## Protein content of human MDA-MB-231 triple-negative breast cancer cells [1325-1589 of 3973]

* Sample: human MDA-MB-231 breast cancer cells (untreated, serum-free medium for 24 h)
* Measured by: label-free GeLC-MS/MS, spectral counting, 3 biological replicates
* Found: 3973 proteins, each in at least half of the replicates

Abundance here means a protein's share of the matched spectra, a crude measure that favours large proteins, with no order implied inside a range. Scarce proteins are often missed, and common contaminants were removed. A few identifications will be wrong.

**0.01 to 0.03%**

| Gene | Description |
| --- | --- |
| AACS | Acetoacetyl-CoA synthetase |
| ABCC1 | Multidrug resistance-associated protein 1 |
| ABR | Active breakpoint cluster region-related protein |
| ADI1 | Acireductone dioxygenase |
| ADPRS | ADP-ribosylhydrolase ARH3 |
| AIMP2 | Aminoacyl tRNA synthase complex-interacting multifunctional protein 2 |
| AK3 | GTP:AMP phosphotransferase AK3, mitochondrial |
| ALDH16A1 | Aldehyde dehydrogenase family 16 member A1 |
| ALDH1B1 | Aldehyde dehydrogenase X, mitochondrial |
| ALDH3A2 | Aldehyde dehydrogenase family 3 member A2 |
| ANLN | Anillin |
| AP3M1 | AP-3 complex subunit mu-1 |
| APPL1 | DCC-interacting protein 13-alpha |
| ARF6 | ADP-ribosylation factor 6 |
| ARFIP1 | Arfaptin-1 |
| ARHGAP35 | Rho GTPase-activating protein 35 |
| ARL3 | ADP-ribosylation factor-like protein 3 |
| ARL6IP5 | PRA1 family protein 3 |
| ARPC3 | Actin-related protein 2/3 complex subunit 3 |
| ARPC5 | Actin-related protein 2/3 complex subunit 5 |
| ASPSCR1 | Tether containing UBX domain for GLUT4 |
| ATP1B3 | Sodium/potassium-transporting ATPase subunit beta-3 |
| ATP5F1C | ATP synthase F(1) complex subunit gamma, mitochondrial |
| ATP6V0A1 | V-type proton ATPase 116 kDa subunit a 1 |
| BACC1 | BPTF-associated chromatin complex component 1 |
| BAG2 | BAG family molecular chaperone regulator 2 |
| BAX | Apoptosis regulator BAX |
| BAZ1B | Tyrosine-protein kinase BAZ1B |
| BCAP31 | B-cell receptor-associated protein 31 |
| BCAR1 | Breast cancer anti-estrogen resistance protein 1 |
| BLMH | Bleomycin hydrolase |
| BOLA2 | BolA-like protein 2 |
| BTF3 | Transcription factor BTF3 |
| CAMK2D | Calcium/calmodulin-dependent protein kinase type II subunit delta |
| CAVIN3 | Caveolae-associated protein 3 |
| CBFB | Core-binding factor subunit beta |
| CC2D1A | Coiled-coil and C2 domain-containing protein 1A |
| CCDC47 | PAT complex subunit CCDC47 |
| CCDC6 | Coiled-coil domain-containing protein 6 |
| CDC42 | Cell division control protein 42 homolog |
| CDV3 | Protein CDV3 homolog |
| CHMP5 | Charged multivesicular body protein 5 |
| CHORDC1 | Cysteine and histidine-rich domain-containing protein 1 |
| CHP1 | Calcineurin B homologous protein 1 |
| CIP2A | Protein CIP2A |
| CIT | Citron Rho-interacting kinase |
| CKB | Creatine kinase B-type |
| CLINT1 | Clathrin interactor 1 |
| CLPP | ATP-dependent Clp protease proteolytic subunit, mitochondrial |
| CLPTM1 | Putative lipid scramblase CLPTM1 |
| CLTA | Clathrin light chain A |
| CMBL | Carboxymethylenebutenolidase homolog |
| CMTR1 | Cap-specific mRNA (nucleoside-2'-O-)-methyltransferase 1 |
| CNBP | CCHC-type zinc finger nucleic acid binding protein |
| COPG2 | Coatomer subunit gamma-2 |
| COPS2 | COP9 signalosome complex subunit 2 |
| COPS7A | COP9 signalosome complex subunit 7a |
| CORO7/PAM16 | Coronin-7 |
| COX5A | Cytochrome c oxidase subunit 5A, mitochondrial |
| COX5B | Cytochrome c oxidase subunit 5B, mitochondrial |
| CRKL | Crk-like protein |
| CRTAP | Cartilage-associated protein |
| CSTF1 | Cleavage stimulation factor subunit 1 |
| CTBP1 | C-terminal-binding protein 1 |
| CTSB | Cathepsin B |
| CYB5B | Cytochrome b5 type B |
| DBNL | Drebrin-like protein |
| DDX27 | Probable ATP-dependent RNA helicase DDX27 |
| DDX54 | ATP-dependent RNA helicase DDX54 |
| DENR | Density-regulated protein |
| DERA | Deoxyribose-phosphate aldolase |
| DIDO1 | Death-inducer obliterator 1 |
| DLG1 | Disks large homolog 1 |
| DNAJC10 | DnaJ homolog subfamily C member 10 |
| DNAJC9 | DnaJ homolog subfamily C member 9 |
| DPP9 | Dipeptidyl peptidase 9 |
| DSG2 | Desmoglein-2 |
| DYNLL1 | Dynein light chain 1, cytoplasmic |
| DYNLL2 | Dynein light chain 2, cytoplasmic |
| ECE1 | Endothelin-converting enzyme 1 |
| EFL1 | Elongation factor-like GTPase 1 |
| EHBP1L1 | EH domain-binding protein 1-like protein 1 |
| EIF2AK2 | Interferon-induced, double-stranded RNA-activated protein kinase |
| EIF2B5 | Translation initiation factor eIF2B subunit epsilon |
| EIF4G3 | Eukaryotic translation initiation factor 4 gamma 3 |
| EIF5 | Eukaryotic translation initiation factor 5 |
| EMD | Emerin |
| ENPP1 | Ectonucleotide pyrophosphatase/phosphodiesterase family member 1 |
| EPS15 | Epidermal growth factor receptor substrate 15 |
| EPS8 | Epidermal growth factor receptor kinase substrate 8 |
| ERH | Enhancer of rudimentary homolog |
| ERLIN1/ERLIN2 | Erlin-1 |
| ESAM | Endothelial cell-selective adhesion molecule |
| FDFT1 | Squalene synthase |
| FIP1L1 | Pre-mRNA 3'-end-processing factor FIP1 |
| FLOT1 | Flotillin-1 |
| FLOT2 | Flotillin-2 |
| FMNL1 | Formin-like protein 1 |
| FRYL | Protein furry homolog-like |
| FYCO1 | FYVE and coiled-coil domain-containing protein 1 |
| GBP1/GBP3 | Guanylate-binding protein 1 |
| GCC2 | GRIP and coiled-coil domain-containing protein 2 |
| GLRX3 | Glutaredoxin-3 |
| GMPPB | Mannose-1-phosphate guanylyltransferase catalytic subunit beta |
| GNA11/GNA14 | Guanine nucleotide-binding protein subunit alpha-11 |
| GNAS/GNAL | Guanine nucleotide-binding protein G(s) subunit alpha isoforms XLas |
| GNG12 | Guanine nucleotide-binding protein G(I)/G(S)/G(O) subunit gamma-12 |
| GNPDA1 | Glucosamine-6-phosphate deaminase 1 |
| GNPNAT1 | Glucosamine 6-phosphate N-acetyltransferase |
| GORASP2 | Golgi reassembly-stacking protein 2 |
| GRB2 | Growth factor receptor-bound protein 2 |
| GSR | Glutathione reductase, mitochondrial |
| HADH | Hydroxyacyl-coenzyme A dehydrogenase, mitochondrial |
| HDAC2 | Histone deacetylase 2 |
| HDGFL2 | Hepatoma-derived growth factor-related protein 2 |
| HEBP1 | Heme-binding protein 1 |
| HLA-C | HLA class I histocompatibility antigen, C alpha chain |
| HSPA6/HSPA7 | Heat shock 70 kDa protein 6 |
| HSPBP1 | Hsp70-binding protein 1 |
| IFIT2 | Interferon-induced protein with tetratricopeptide repeats 2 |
| ITGA5 | Integrin alpha-5 |
| JPT1 | Jupiter microtubule associated homolog 1 |
| JPT2 | Jupiter microtubule associated homolog 2 |
| KDM3B | Lysine-specific demethylase 3B |
| KIF2A | Kinesin-like protein KIF2A |
| KIF2C | Kinesin-like protein KIF2C |
| KNTC1 | Kinetochore-associated protein 1 |
| KPNA3 | Importin subunit alpha-4 |
| LACTB2 | Endoribonuclease LACTB2 |
| LAMP1 | Lysosome-associated membrane glycoprotein 1 |
| LARS2 | Leucine--tRNA ligase, mitochondrial |
| LIG1 | DNA ligase 1 |
| LLGL2 | LLGL scribble cell polarity complex component 2 |
| LPCAT1 | Lysophosphatidylcholine acyltransferase 1 |
| LYAR | Cell growth-regulating nucleolar protein |
| MAP2K1 | Dual specificity mitogen-activated protein kinase kinase 1 |
| MAP4K4 | Mitogen-activated protein kinase kinase kinase kinase 4 |
| MAPK14 | Mitogen-activated protein kinase 14 |
| MAT2B | Methionine adenosyltransferase 2 subunit beta |
| MCAM | Cell surface glycoprotein MUC18 |
| MCTS1 | Malignant T-cell-amplified sequence 1 |
| METTL13 | eEF1A lysine and N-terminal methyltransferase |
| MRPS27 | Small ribosomal subunit protein mS27 |
| MTHFD1L | Monofunctional C1-tetrahydrofolate synthase, mitochondrial |
| MTOR | Serine/threonine-protein kinase mTOR |
| NAA10/NAA11 | N-alpha-acetyltransferase 10 |
| NAA25 | N-alpha-acetyltransferase 25, NatB auxiliary subunit |
| NCOA5 | Nuclear receptor coactivator 5 |
| NDUFAF2 | NADH dehydrogenase [ubiquinone] 1 alpha subcomplex assembly factor 2 |
| NDUFS2 | NADH dehydrogenase [ubiquinone] iron-sulfur protein 2, mitochondrial |
| NECAP2 | Adaptin ear-binding coat-associated protein 2 |
| NEK9/MACROH2A2 | Serine/threonine-protein kinase Nek9 |
| NNMT | Nicotinamide N-methyltransferase |
| NPTN | Neuroplastin |
| NR3C1 | Glucocorticoid receptor |
| NRAS | GTPase NRas |
| NUP107 | Nuclear pore complex protein Nup107 |
| OCIAD2 | OCIA domain-containing protein 2 |
| PCYOX1 | Prenylcysteine oxidase 1 |
| PDAP1 | 28 kDa heat- and acid-stable phosphoprotein |
| PDCD6 | Programmed cell death protein 6 |
| PEA15 | Astrocytic phosphoprotein PEA-15 |
| PFDN2 | Prefoldin subunit 2 |
| PGRMC2 | Membrane-associated progesterone receptor component 2 |
| PITPNB | Phosphatidylinositol transfer protein beta isoform |
| PKP2 | Plakophilin-2 |
| PLCG1 | 1-phosphatidylinositol 4,5-bisphosphate phosphodiesterase gamma-1 |
| PLEKHA5 | Pleckstrin homology domain-containing family A member 5 |
| POFUT1 | GDP-fucose protein O-fucosyltransferase 1 |
| POLD1 | DNA polymerase delta catalytic subunit |
| POP1 | Ribonucleases P/MRP protein subunit POP1 |
| PPIF | Peptidyl-prolyl cis-trans isomerase F, mitochondrial |
| PPIL1 | Peptidyl-prolyl cis-trans isomerase-like 1 |
| PPP1R18 | Phostensin |
| PPP3CA | Protein phosphatase 3 catalytic subunit alpha |
| PPP4R1 | Serine/threonine-protein phosphatase 4 regulatory subunit 1 |
| PPP6R1 | Serine/threonine-protein phosphatase 6 regulatory subunit 1 |
| PPP6R3 | Serine/threonine-protein phosphatase 6 regulatory subunit 3 |
| PRKCA/PRKCB/PRKCG | Protein kinase C alpha type |
| PRP4K | Serine/threonine-protein kinase PRP4 homolog |
| PRSS23 | Serine protease 23 |
| PSMB6 | Proteasome subunit beta type-6 |
| PTK7 | Inactive tyrosine-protein kinase 7 |
| PYCR2 | Pyrroline-5-carboxylate reductase 2 |
| QNG1 | Queuosine 5'-phosphate N-glycosylase/hydrolase |
| QSOX2 | Sulfhydryl oxidase 2 |
| RAB1A | Ras-related protein Rab-1A |
| RAB27B | Ras-related protein Rab-27B |
| RABGAP1/RABGAP1L | Rab GTPase-activating protein 1 |
| RAC2/RHOJ | Ras-related C3 botulinum toxin substrate 2 |
| RAE1 | mRNA export factor RAE1 |
| RBM8A | RNA-binding protein 8A |
| RDX | Radixin |
| RELA | Transcription factor p65 |
| RMDN1 | Regulator of microtubule dynamics protein 1 |
| RPL14 | Large ribosomal subunit protein eL14 |
| RPL15 | Large ribosomal subunit protein eL15 |
| RPL28 | Large ribosomal subunit protein eL28 |
| RPL32 | Large ribosomal subunit protein eL32 |
| RPL35A | Large ribosomal subunit protein eL33 |
| RPL36 | Large ribosomal subunit protein eL36 |
| RPRD2 | Regulation of nuclear pre-mRNA domain-containing protein 2 |
| RPS24 | Small ribosomal subunit protein eS24 |
| RPS28 | Small ribosomal subunit protein eS28 |
| RRM1 | Ribonucleoside-diphosphate reductase large subunit |
| RSU1 | Ras suppressor protein 1 |
| SAR1A | Small COPII coat GTPase SAR1A |
| SCARB2 | Lysosome membrane protein 2 |
| SCRIB | Protein scribble homolog |
| SDHB | Succinate dehydrogenase [ubiquinone] iron-sulfur subunit, mitochondrial |
| SEC24D | Protein transport protein Sec24D |
| SF3A3 | Splicing factor 3A subunit 3 |
| SGTA | Small glutamine-rich tetratricopeptide repeat-containing protein alpha |
| SIN3A | Paired amphipathic helix protein Sin3a |
| SLC38A2 | Sodium-coupled neutral amino acid symporter 2 |
| SMARCA4 | SWI/SNF-related matrix-associated actin-dependent regulator of chromatin subfamily A member 4 |
| SMS | Spermine synthase |
| SNAP23 | Synaptosomal-associated protein 23 |
| SNX2 | Sorting nexin-2 |
| SP100/SP140L | Nuclear autoantigen Sp-100 |
| SPTLC1 | Serine palmitoyltransferase 1 |
| SRP54 | Signal recognition particle subunit SRP54 |
| SRPRA | Signal recognition particle receptor subunit alpha |
| SRSF6 | Serine/arginine-rich splicing factor 6 |
| SRSF7 | Serine/arginine-rich splicing factor 7 |
| SSBP1 | Single-stranded DNA-binding protein, mitochondrial |
| SSR4 | Translocon-associated protein subunit delta |
| STXBP2 | Syntaxin-binding protein 2 |
| TBCA | Tubulin-specific chaperone A |
| TBCE | Tubulin-specific chaperone E |
| TIAL1 | Nucleolysin TIAR |
| TM9SF2 | Transmembrane 9 superfamily member 2 |
| TM9SF3 | Transmembrane 9 superfamily member 3 |
| TM9SF4 | Transmembrane 9 superfamily member 4 |
| TMCO1 | Calcium load-activated calcium channel |
| TMEM33 | Transmembrane protein 33 |
| TMX2 | Thioredoxin-related transmembrane protein 2 |
| TNPO2 | Transportin-2 |
| TOMM22 | Mitochondrial import receptor subunit TOM22 homolog |
| TOMM40 | Mitochondrial import receptor subunit TOM40 homolog |
| TRA2B | Transformer-2 protein homolog beta |
| TRIO | Triple functional domain protein |
| TRMT1L | tRNA (guanine(27)-N(2))-dimethyltransferase |
| TTC38 | Tetratricopeptide repeat protein 38 |
| TUBGCP3 | Gamma-tubulin complex component 3 |
| UBA3 | NEDD8-activating enzyme E1 catalytic subunit |
| UBE2M | NEDD8-conjugating enzyme Ubc12 |
| UBE2V1 | Ubiquitin-conjugating enzyme E2 variant 1 |
| UBQLN1 | Ubiquilin-1 |
| UBR5 | E3 ubiquitin-protein ligase UBR5 |
| UBTF | Nucleolar transcription factor 1 |
| UFL1 | E3 UFM1-protein ligase 1 |
| USP47 | Ubiquitin carboxyl-terminal hydrolase 47 |
| UTP14A/UTP14C | U3 small nucleolar RNA-associated protein 14 homolog A |
| VAPA | Vesicle-associated membrane protein-associated protein A |
| VASP | Vasodilator-stimulated phosphoprotein |
| VPS45 | Vacuolar protein sorting-associated protein 45 |
| VPS4B | Vacuolar protein sorting-associated protein 4B |
| WDHD1 | WD repeat and HMG-box DNA-binding protein 1 |
| WDR11 | WD repeat-containing protein 11 |
| WNK1/WNK4/WNK3 | Serine/threonine-protein kinase WNK1 |
| XAB2 | Pre-mRNA-splicing factor SYF1 |
| YBX3 | Y-box-binding protein 3 |
| ZMPSTE24 | CAAX prenyl protease 1 homolog |
| ZW10 | Centromere/kinetochore protein zw10 homolog |